Title: Transmembrane protein 205 (TMEM205) in Sus scrofa

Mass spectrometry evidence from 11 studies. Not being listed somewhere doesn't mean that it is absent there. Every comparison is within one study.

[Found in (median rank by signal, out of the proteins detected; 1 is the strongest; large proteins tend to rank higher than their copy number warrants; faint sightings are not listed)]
  liver: no. 610 of 3700 (2 studies, 460 to 750)
  pancreatic ductal organoids: no. 1200 of 8300 (1 study)
  granulosa cells: no. 1400 of 4300 (1 study)
  lung: no. 1800 of 4600 (1 study)
  lung: no. 2500 of 6100 (1 study)
  pancreas: no. 2600 of 6500 (2 studies, 1900 to 3300)
  pituitary gland: no. 2600 of 6400 (1 study)
  cecum: no. 2200 of 3500 (1 study)
  stomach pylorus: no. 2100 of 3000 (1 study)
  jejunum: no. 2300 of 3500 (1 study)
  longissimus dorsi muscle: no. 3400 of 5100 (1 study)